# Sec11c Signal peptidase complex catalytic subunit SEC11C in Rattus norvegicus [Q9WTR7]

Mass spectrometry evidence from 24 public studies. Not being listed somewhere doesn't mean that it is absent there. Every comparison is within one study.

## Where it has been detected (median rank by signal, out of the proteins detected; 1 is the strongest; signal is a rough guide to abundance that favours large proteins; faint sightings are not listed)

- prostate | rank 210 of 3900 (1 study)
- submandibular gland | rank 280 of 4700 (1 study)
- INS-1E cells | rank 1200 of 6300 (2 studies, 720 to 1700)
- hippocampus | rank 2100 of 8000 (3 studies, 2000 to 3500)
- lateral septum | rank 1700 of 3800 (1 study)
- oligodendrocyte precursor cells | rank 1600 of 3400 (1 study)
- INS-1 832/13 cells | rank 1700 of 3200 (1 study)
- cultured neuronal cells | rank 2500 of 6300 (1 study)
- RCS cells | rank 1900 of 3400 (1 study)
- spinal cord | rank 2700 of 5500 (4 studies, 2000 to 3200)
- neurointermediate lobe of pituitary | rank 3200 of 7400 (2 studies, 3000 to 3300)
- cortical neurons | rank 2500 of 4700 (1 study)
- cerebellar white matter | rank 2600 of 4900 (1 study)
- frontal cortex | rank 2900 of 5800 (2 studies, 2600 to 3100)
- cerebellum molecular layer | rank 2900 of 5100 (1 study)
- R28 cells | rank 2900 of 4200 (1 study)
- INS-1 cells | rank 3300 of 5000 (1 study)

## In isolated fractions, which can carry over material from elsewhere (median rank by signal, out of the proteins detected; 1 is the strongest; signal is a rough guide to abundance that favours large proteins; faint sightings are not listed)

- INS-1E cells, membranes | rank 380 of 9300 (1 study)
- INS-1E cells, nucleus | rank 1500 of 9300 (1 study)

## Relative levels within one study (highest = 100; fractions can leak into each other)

- fractions of INS-1E cells: membranes 100, whole 45, nucleus 26

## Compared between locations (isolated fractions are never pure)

- membrane fraction vs total lysate [Rattus norvegicus INS-1E cells]: 1.7× higher (n=3)
- nucleus vs total lysate [Rattus norvegicus INS-1E cells]: 1.8× lower (n=3)